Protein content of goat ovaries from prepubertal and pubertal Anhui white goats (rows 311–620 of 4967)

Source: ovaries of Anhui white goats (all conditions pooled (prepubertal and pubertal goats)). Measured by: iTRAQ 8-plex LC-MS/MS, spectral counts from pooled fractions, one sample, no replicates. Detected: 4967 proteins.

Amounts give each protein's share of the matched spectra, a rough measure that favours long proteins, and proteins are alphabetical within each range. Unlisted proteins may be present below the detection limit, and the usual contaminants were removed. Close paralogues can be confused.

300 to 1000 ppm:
- A0A452DPQ1, Fumarate hydratase, mitochondrial
- A0A452E7B4, Prostaglandin E synthase 3
- A0A452E8D3, Ig-like domain-containing protein
- A0A452F0Q6, Ig-like domain-containing protein
- A0A452F548, Serpin family B member 1
- A0A452G286, Small ribosomal subunit protein eS19
- A0A8C2NQS3, Ig-like domain-containing protein
- A0A8C2P327, Ribosome receptor lysine/proline rich domain-containing protein
- A0A8C2P7A6, Ig-like domain-containing protein
- A0A8C2P983, Neural cell adhesion molecule 1
- A0A8C2PAL0, Laminin subunit alpha-5
- A0A8C2QW66, A-kinase anchor protein 2 C-terminal domain-containing protein
- A0A8C2QYC5, Nucleoside diphosphate kinase
- A0A8C2R0Z3, peptidylprolyl isomerase
- A0A8C2R8A3, Calumenin
- A0A8C2RAK0, LDL receptor related protein associated protein 1
- A0A8C2RBW1, Alpha-1,4 glucan phosphorylase
- A0A8C2RDL0, DBC1/CARP1 catalytically inactive NUDIX hydrolase domain-containing protein
- A0A8C2RL72, 6-phosphofructokinase type B
- A0A8C2RRV2, Serpin domain-containing protein
- A0A8C2RX76, Unconventional myosin-Id
- A0A8C2S295, Ubiquinol-cytochrome c reductase core protein 2
- A0A8C2S3V3, RRM domain-containing protein
- A0A8C2S623, Actin-related protein 2/3 complex subunit 3
- A0A8C2SC69, Laminin subunit alpha 1
- AARS1, Alanine--tRNA ligase [A0A452ESX0]
- ACADVL, Very long-chain specific acyl-CoA dehydrogenase, mitochondrial [A0A452G2G4]
- ADD3, Adducin 3 [A0A452FCB9]
- ADH5, S-(hydroxymethyl)glutathione dehydrogenase [A0A452G375]
- AEBP1, Adipocyte enhancer-binding protein 1 [A0A452F924]
- AGL, Glycogen debranching enzyme [A0A452FWP3]
- AGO1, Protein argonaute-1 [A0A452EA33]
- AHNAK2, AHNAK nucleoprotein 2 [A0A452EAM6]
- AK2, Adenylate kinase 2, mitochondrial [A0A452FVS1]
- AK3, GTP:AMP phosphotransferase AK3, mitochondrial [A0A452FYF6]
- AKAP12, A-kinase anchoring protein 12 [A0A452EGT7]
- ALDH1L2, 10-formyltetrahydrofolate dehydrogenase [A0A452FAC4]
- ALDH6A1, Methylmalonate-semialdehyde/malonate-semialdehyde dehydrogenase [acylating], mitochondrial [A0A452EAJ9]
- ALDH7A1, Alpha-aminoadipic semialdehyde dehydrogenase [A0A452DWP9]
- ALDOC, Fructose-bisphosphate aldolase [A0A452DZ70]
- AMBP, Protein AMBP [A0A8C2QU99]
- ANP32A, Acidic leucine-rich nuclear phosphoprotein 32 family member [A0A452EA17]
- ANXA11, Annexin [A0A452DL82]
- ANXA3, Annexin [A0A8C2NM08]
- AP2A2, AP-2 complex subunit alpha [A0A452G2S5]
- AP3B1, AP-3 complex subunit beta [A0A452F703]
- APOH, Beta-2-glycoprotein 1 [A0A452FXZ3]
- ARCN1, Coatomer subunit delta [A0A452G5I4]
- ARHGAP1, Rho GTPase activating protein 1 [A0A452FMP2]
- ARPC2, Arp2/3 complex 34 kDa subunit [A0A452DVH1]
- ASPA, Aspartoacylase [A0A452G2W5]
- ASPH, Aspartyl/asparaginyl beta-hydroxylase [A0A452GAT4]
- ASPN, Asporin [A0A452ESI2]
- ATIC, Bifunctional purine biosynthesis protein ATIC [A0A452F6I8]
- ATP2A2, Calcium-transporting ATPase [A0A452G281]
- ATP2B4, Calcium-transporting ATPase [A0A452FKM9]
- ATP5PB, ATP synthase subunit b [A0A8C2PBB6]
- ATP5PO, ATP synthase peripheral stalk subunit OSCP, mitochondrial [A0A8C2NCS2]
- ATP6V1A, V-type proton ATPase catalytic subunit A [A0A452FE38]
- C2, Complement C2 [A0A452ELE7]
- C6, Complement component C6 [A0A452FI89]
- C7, Complement component C7 [A0A452EW20]
- C8B, Complement component C8 beta chain [A0A452EBE0]
- C9, Complement component C9 [A0A452ENB6]
- CA3, Carbonic anhydrase [A0A452ECP7]
- CAPN2, Calpain-2 catalytic subunit [A0A452F4J5]
- CAVIN1, Caveolae associated protein 1 [A0A452FLJ3]
- CD109, CD109 antigen [A0A452FLW9]
- CFI, Complement factor I [A0A452DTU9]
- CHD4, Chromodomain-helicase-DNA-binding protein 4 [A0A452FFQ0]
- CNDP2, Cytosolic non-specific dipeptidase [A0A8C2XXH2]
- CNOT1, CCR4-NOT transcription complex subunit 1 [A0A452E3Z9]
- COL6A5, Collagen alpha-5(VI) chain [A0A452E5V7]
- COLGALT1, procollagen galactosyltransferase [A0A452FBZ1]
- COMT, Catechol O-methyltransferase [A0A452DTI0]
- COPB2, Coatomer subunit beta' [A0A452FMD3]
- COPG1, Coatomer subunit gamma [A0A452E6C8]
- CORO1C, Coronin [A0A452FNA0]
- CRBP1, Retinol binding protein 1 [A0A075VRE8]
- CROCC, Ciliary rootlet coiled-coil, rootletin [A0A452G2Y3]
- CS, Citrate synthase [A0A452GAH2]
- CSE1L, Exportin-2 [A0A8C2SFR4]
- CTNNB1, Beta-catenin [A0A2Z4FR65]
- CTSD, Cathepsin D [X2J1X8]
- CUL4B, Cullin-4B [A0A452FK65]
- CYP17A1, Steroid 17-alpha-hydroxylase/17,20 lyase [Q9N0U7]
- DARS1, Aspartate--tRNA ligase, cytoplasmic [A0A452E6J2]
- DCHS1, Protocadherin-16 [A0A452EET0]
- DCLK1, Serine/threonine-protein kinase DCLK1 [A0A452FQ44]
- DCPS, m7GpppX diphosphatase [A0A452FSE7]
- DCTN1, Dynactin subunit 1 [A0A8C2REF9]
- DDAH2, DDAH family member 2, ADMA-independent [A0A452G8U8]
- DDOST, Dolichyl-diphosphooligosaccharide--protein glycosyltransferase 48 kDa subunit [A0A8C2QYS7]
- DDX3X, RNA helicase [A0A452G0P2]
- DDX46, Probable ATP-dependent RNA helicase DDX46 [A0A452G5M9]
- DHX15, ATP-dependent RNA helicase DHX15 [A0A452G744]
- DNAJC13, DnaJ heat shock protein family (Hsp40) member C13 [A0A452E7Q8]
- DNM1L, Dynamin-1-like protein [A0A452FVT3]
- DNM2, Dynamin-2 [A0A452G5J8]
- DNPEP, Aspartyl aminopeptidase [A0A452ED07]
- DOCK7, Dedicator of cytokinesis 7 [A0A452FQC4]
- ECHS1, Enoyl-CoA hydratase, mitochondrial [A0A452DLP7]
- ECM1, Extracellular matrix protein 1 [A0A452E5S9]
- ECPAS, Proteasome adapter and scaffold protein ECM29 [A0A452F0R4]
- EDC4, Enhancer of mRNA-decapping protein 4 [A0A452EYW2]
- EEA1, Early endosome antigen 1 [A0A452FJ03]
- EFTUD2, 116 kDa U5 small nuclear ribonucleoprotein component [A0A452E8S4]
- EHD1, EH domain-containing protein 1 [A0A452FFI1]
- EIF2S1, Eukaryotic translation initiation factor 2 subunit 1 [A0A452E6F8]
- EIF2S3B, Eukaryotic translation initiation factor 2 subunit 3 [A0A452DQ55]
- EIF4G1, Eukaryotic translation initiation factor 4 gamma 1 [A0A8C2QZP6]
- ELP1, Elongator complex protein 1 [A0A452G121]
- ENPP6, glycerophosphocholine cholinephosphodiesterase [A0A452DPG8]
- EPM2AIP1, EPM2A interacting protein 1 [A0A452DST6]
- ESD, S-formylglutathione hydrolase [A0A452FIG7]
- ESYT1, Extended synaptotagmin-1 [A0A452FSJ8]
- ETFA, Electron transfer flavoprotein subunit alpha [A0A452ES13]
- FAM120A, Family with sequence similarity 120 member A [A0A452DWI5]
- FARSB, Phenylalanine--tRNA ligase beta subunit [A0A8C2NP68]
- FERMT2, FERM domain containing kindlin 2 [A0A452FVF2]
- FKBP4, peptidylprolyl isomerase [A0A452E290]
- FKBP9, peptidylprolyl isomerase [A0A452EGW6]
- FOLH1, Glutamate carboxypeptidase 2 [A0A452EHA5]
- FSCN1, Fascin [A0A452EHN4]
- GALK1, Galactokinase [A0A8C2RBT0]
- GCLC, Glutamate--cysteine ligase [A0A452EGJ1]
- GLG1, Golgi apparatus protein 1 [A0A452E1H0]
- GLUD1, Glutamate dehydrogenase 1, mitochondrial [A0A452DLE1]
- GNAI2, Guanine nucleotide-binding protein G(i) subunit alpha-2 [A0A452E1P4]
- GNAQ, Guanine nucleotide-binding protein subunit alpha [A0A452E831]
- GOLGB1, Golgin B1 [A0A452GBN0]
- GOT2, Aspartate aminotransferase [A0A452EG24]
- GPD2, Glycerol-3-phosphate dehydrogenase [A0A452F334]
- GSPT1, G1 to S phase transition 1 [A0A452DZN0]
- GSTA4, glutathione transferase [A0A452EXA4]
- GTF2I, General transcription factor II-I [A0A452DXC3]
- HADH, Hydroxyacyl-coenzyme A dehydrogenase, mitochondrial [A0A452EHJ6]
- HADHB, Trifunctional enzyme subunit beta, mitochondrial [A0A452FZ72]
- HBBC, Hemoglobin subunit beta-C [P02078]
- HCFC1, Host cell factor C1 [A0A452DLE3]
- HIP1, Huntingtin-interacting protein 1 [A0A8C2S0Y4]
- hnRNP K, Heterogeneous nuclear ribonucleoprotein K [D5K776]
- HNRNPR, Heteroous nuclear ribonucleoprotein R [A0A452FWA5]
- HP1BP3, Heterochromatin protein 1-binding protein 3 [A0A452E605]
- HSD17B10, 3-hydroxyacyl-CoA dehydrogenase type-2 [A0A452F0G2]
- HSPA12A, Heat shock 70 kDa protein 12A [A0A452DNU9]
- IARS1, Isoleucine--tRNA ligase, cytoplasmic [A0A452FUM9]
- IDH2, Isocitrate dehydrogenase [A0A452DQC8]
- ILF2, Interleukin enhancer-binding factor 2 [A0A8C2R7N9]
- ILK, Scaffold protein ILK [A0A8C2RIQ7]
- IMMT, MICOS complex subunit MIC60 [A0A452G707]
- IPO5, Importin-5 [A0A452F3M1]
- ISYNA1, Inositol-3-phosphate synthase 1 [A0A452FRH9]
- ITGA6, Integrin alpha-6 [A0A452EEG8]
- ITGAV, Integrin alpha-V [A0A452E162]
- ITGB1, Integrin beta [A0A8C2RVX8]
- ITIH5, Inter-alpha-trypsin inhibitor heavy chain 5 [A0A452FGE1]
- ITPR1, Inositol 1,4,5-trisphosphate receptor [A0A452F520]
- KANK2, KN motif and ankyrin repeat domain-containing protein 2 [A0A452EZX3]
- KARS1, Lysine--tRNA ligase [A0A452EJX4]
- KCTD12, Potassium channel tetramerization domain containing 12 [A0A452EBU5]
- KHDRBS1, KH domain-containing, RNA-binding, signal transduction-associated protein 1 [A0A452EF54]
- KIF5B, Kinesin-like protein [A0A452F874]
- KNG1, Thiol proteinase inhibitor [A0A452E819]
- KRT7, Keratin, type II cytoskeletal 7 [A0A452FER9]
- LAMA2, Laminin subunit alpha-2 [A0A452E6V7]
- LARS1, Leucine--tRNA ligase, cytoplasmic [A0A452ENN3]
- LASP1, LIM and SH3 domain protein 1 [A0A452FAX2]
- LOC102170144, GB1/RHD3-type G domain-containing protein [A0A452FG86]
- LOC102170459, Amine oxidase [A0A452G0A7]
- LOC102175387, Serpin domain-containing protein [A0A452F854]
- LOC102176453, Nucleophosmin [A0A452EBV7]
- LOC102180169, 40S ribosomal protein S4 [A0A452E1C8]
- LOC102182187, Eukaryotic translation initiation factor 3 subunit C [A0A452FZX0]
- LOC102185621, Glutathione S-transferase [A0A452EE81]
- LOC102186111, Serpin domain-containing protein [A0A452ELS1]
- LOC102186806, Cystatin domain-containing protein [A0A452F4D3]
- LOC102190016, Glutathione S-transferase omega [A0A452E5X4]
- LOC106503221, NADP-dependent oxidoreductase domain-containing protein [A0A452FEU7]
- LOC108633281, Carbonyl reductase (NADPH) [A0A452DR39]
- LOC108633298, glutathione transferase [A0A452FZT2]
- LOC108633910, ADP-ribosylation factor [A0A452DS03]
- LOC108634081, Small ribosomal subunit protein uS5 [A0A452FMT2]
- LOC108637516, GTP-binding nuclear protein Ran [A0A452DT65]
- LONP1, Lon protease homolog, mitochondrial [A0A8C2PBZ7]
- LRG1, Leucine rich alpha-2-glycoprotein 1 [A0A452EZ30]
- LTA4H, Leukotriene A(4) hydrolase [A0A452F0G8]
- LTBP1, Latent-transforming growth factor beta-binding protein 1 [A0A452G0T5]
- MAP1A, Microtubule associated protein 1A [A0A452EVM6]
- MAPK3, Mitogen-activated protein kinase [A0A452EU65]
- MCM5, DNA replication licensing factor MCM5 [A0A452E861]
- MELTF, Melanotransferrin [A0A452FXA4]
- MRC2, C-type mannose receptor 2 [A0A452DUZ6]
- MX1, Interferon-induced GTP-binding protein Mx1 [A0A452DNB0]
- NCKAP1, Nck-associated protein 1 [A0A452E1J8]
- NDUFS1, NADH-ubiquinone oxidoreductase 75 kDa subunit, mitochondrial [A0A452EPE2]
- NES, Nestin [A0A452G757]
- NIBAN1, Niban apoptosis regulator 1 [A0A452EQ52]
- NIBAN2, Protein Niban 2 [A0A452DWE7]
- NSF, Vesicle-fusing ATPase [A0A452EEX0]
- NT5E, 5'-nucleotidase [A0A452E4U4]
- NUP93, Nuclear pore complex protein Nup93 [A0A8C2RNI1]
- OGDH, 2-oxoglutarate dehydrogenase complex component E1 [A0A8C2QS35]
- OLFML1, Olfactomedin like 1 [A0A452FXE3]
- PA2G4, Proliferation-associated protein 2G4 [A0A452DZ57]
- PABPC1, Polyadenylate-binding protein [A0A452FUU1]
- PAFAH1B3, Platelet-activating factor acetylhydrolase IB subunit alpha1 [A0A452FAG7]
- PAPSS2, 3'-phosphoadenosine 5'-phosphosulfate synthase 2 [A0A452EGP5]
- PC, Pyruvate carboxylase [A0A8C2RKU1]
- PDIA5, Protein disulfide-isomerase A5 [A0A452GBB5]
- PDIA6, Protein disulfide-isomerase A6 [A0A452DVG8]
- PDS5B, PDS5 cohesin associated factor B [A0A452DTN3]
- PEPD, Xaa-Pro dipeptidase [A0A452ES46]
- PFKP, ATP-dependent 6-phosphofructokinase [A0A452G0H9]
- PGM1, Phosphoglucomutase 1 [A0A452F6J5]
- PHB2, Prohibitin [A0A452EYS8]
- PML, Protein PML [A0A8C2P6G4]
- PON1, Paraoxonase [A0A452EDU6]
- PREP, Prolyl endopeptidase [A0A452F9B9]
- PRKACA, cAMP-dependent protein kinase catalytic subunit alpha [A0A452EW28]
- PRKCSH, Glucosidase 2 subunit beta [A0A452EG05]
- PSAP, Prosaposin [A0A452DRX5]
- PSMC1, 26S proteasome regulatory subunit 4 [A0A452EY56]
- PSMC2, 26S proteasome regulatory subunit 7 [A0A8C2XU47]
- PSMC5, 26S proteasome regulatory subunit 8 [A0A452FDX2]
- PSMC6, Proteasome 26S subunit, ATPase 6 [A0A8C2PIN2]
- PSMD1, 26S proteasome non-ATPase regulatory subunit 1 [A0A452EYN6]
- PSMD11, 26S proteasome non-ATPase regulatory subunit 11 [A0A452DW82]
- PSMD2, 26S proteasome non-ATPase regulatory subunit 2 [A0A8C2PKU2]
- PSME2, Proteasome activator complex subunit 2 [A0A8C2QVV6]
- PTBP1, Polypyrimidine tract-binding protein 1 [A0A8C2S7S1]
- PTGR1, Prostaglandin reductase 1 [A0A452G837]
- PTK7, Inactive tyrosine-protein kinase 7 [A0A452FAW0]
- QARS1, Glutamine--tRNA ligase [A0A452FR55]
- RAB1A, small monomeric GTPase [A0A452EJN1]
- RANBP2, E3 SUMO-protein ligase RanBP2 [A0A452EEB3]
- RARS1, Arginine--tRNA ligase, cytoplasmic [A0A452FHC1]
- RBM14, RNA-binding protein 14 [A0A452FGU3]
- RBMX, RNA binding motif protein X-linked [A0A452EHT0]
- RNF213, E3 ubiquitin-protein ligase RNF213 [A0A452EYY6]
- ROCK2, Rho-associated protein kinase [A0A452EFS7]
- RPL12, Large ribosomal subunit protein uL11 [A0A452FR38]
- RPL3, Large ribosomal subunit protein uL3 [A0A452G2Z1]
- RPL4, Large ribosomal subunit protein uL4 [A0A452ECC0]
- RPS16, Small ribosomal subunit protein uS9 [A0A452FWU9]
- RPS3A, Small ribosomal subunit protein eS1 [A0A452DWB6]
- RPS5, Small ribosomal subunit protein uS7 [A0A452F9Y6]
- RPS9, Small ribosomal subunit protein uS4 [A0A452FX42]
- RPSA, Small ribosomal subunit protein uS2 [E7BKH6]
- RSU1, Ras suppressor protein 1 [A0A452ERW6]
- RUVBL1, RuvB-like helicase [A0A452F921]
- RUVBL2, RuvB-like helicase [A0A8C2XW35]
- SARS1, Serine--tRNA ligase, cytoplasmic [A0A452FAB7]
- SART3, Spliceosome associated factor 3, U4/U6 recycling protein [A0A452FI92]
- SDHA, Succinate dehydrogenase [ubiquinone] flavoprotein subunit, mitochondrial [A0A452F2G7]
- SEC23A, Protein transport protein SEC23 [A0A452G819]
- SEC31A, Protein transport protein Sec31A [A0A452DRH3]
- SEPTIN2, Septin [A0A452G8J5]
- SEPTIN7, Septin [A0A452EIK0]
- SEPTIN9, Septin 9 [A0A452G9T8]
- SERPINF1, Serpin family F member 1 [A0A452G7E7]
- SERPING1, Serpin family G member 1 [A0A452F9H1]
- SF3B1, Splicing factor 3B subunit 1 [A0A452EPL1]
- SF3B3, Splicing factor 3B subunit 3 [A0A452FB80]
- SHMT2, Serine hydroxymethyltransferase [A0A452DPN1]
- SMC1A, Structural maintenance of chromosomes protein [A0A452DY79]
- SNX1, Sorting nexin-1 [A0A452FL08]
- SPTBN2, Spectrin beta chain [A0A452G4F7]
- SRRT, Serrate RNA effector molecule homolog [A0A452E486]
- SRSF1, Serine/arginine-rich splicing factor 1 [A0A452E5C9]
- SRSF7, Serine/arginine-rich splicing factor 7 [A0A8C2PH42]
- SSB, La ribonucleoprotein [A0A452FPL3]
- ST13, ST13 Hsp70 interacting protein [A0A452F1P8]
- STAT1, Signal transducer and activator of transcription [A0A452E189]
- STMN1, Stathmin [A0A452FTR2]
- SUCLG2, Succinate--CoA ligase [A0A8C2PFA7]
- SYNCRIP, Synaptotagmin binding cytoplasmic RNA interacting protein [A0A452FZ40]
- SYNM, Synemin [A0A452EWP1]
- SYNPO2, Synaptopodin-2 [A0A452FLZ7]
- TALDO1, Transaldolase [A0A452E613]
- TARS1, threonine--tRNA ligase [A0A452EHA4]
- TCERG1, Transcription elongation regulator 1 [A0A452E654]
- TCOF1, Treacle ribosome biosis factor 1 [A0A452DVG1]
- TJP1, Zona occludens protein 1 [A0A452EZ72]
- TLN2, Talin 2 [A0A452FHY8]
- TMPO, Thymopoietin [A0A452E7H8]
- TMSB4X, Thymosin beta [E7EC28]
- TNKS1BP1, Tankyrase 1 binding protein 1 [A0A452DYJ9]
- TOP2B, DNA topoisomerase 2 [A0A452FGT2]
- TP53BP1, TP53-binding protein 1 [A0A452E2Y2]
- TRAP1, Heat shock protein 75 kDa, mitochondrial [A0A452FD38]
- TRIM52, Small ribosomal subunit protein RACK1 [A0A8C2NL90]
- TTLL12, Tubulin tyrosine ligase like 12 [A0A452F1J2]
- TXN, Thioredoxin [A0A452EGP3]
- TXNDC5, Thioredoxin domain-containing protein 5 [A0A452FZ28]
- UBR4, Ubiquitin protein ligase E3 component n-recognin 4 [A0A452FNZ8]
- UGP2, UTP--glucose-1-phosphate uridylyltransferase [A0A8C2QV41]
- UPF1, Regulator of nonsense transcripts 1 [A0A452E6L6]
- USO1, General vesicular transport factor p115 [A0A452EJA3]
- USP5, Ubiquitin carboxyl-terminal hydrolase [A0A8C2N9C8]
- USP9X, ubiquitinyl hydrolase 1 [A0A452FL98]
- VAT1, Synaptic vesicle membrane protein VAT-1 homolog [A0A452EGM8]
- VDAC1, Non-selective voltage-gated ion channel VDAC1 [A0A452FXM5]
- VDAC2, Non-selective voltage-gated ion channel VDAC2 [A0A452EGD9]
- VPS13C, Vacuolar protein sorting 13 homolog C [A0A452FH58]
- VPS35, Vacuolar protein sorting-associated protein 35 [A0A452G510]
- VTN, Vitronectin [A0A8C2RZH5]
- VWF, von Willebrand factor [A0A452EER4]
- YARS1, Tyrosine--tRNA ligase [A0A452EL91]
- YWHAQ, 14-3-3 protein theta [A0A452ECX7]